## Haloferax volcanii aspartyl/glutamyl-tRNA(Asn/Gln) amidotransferase subunit B (gatB)

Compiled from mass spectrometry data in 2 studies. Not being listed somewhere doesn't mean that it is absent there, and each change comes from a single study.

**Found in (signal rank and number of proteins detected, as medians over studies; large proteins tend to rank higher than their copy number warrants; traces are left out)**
* cultured cells: #150 of 2200 (1 study)

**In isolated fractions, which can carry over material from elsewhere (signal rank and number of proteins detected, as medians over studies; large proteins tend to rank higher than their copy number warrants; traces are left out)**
* cultured cells, soluble fraction: #200 of 2200 (1 study)
* cultured cells, membranes: #450 of 2200 (1 study)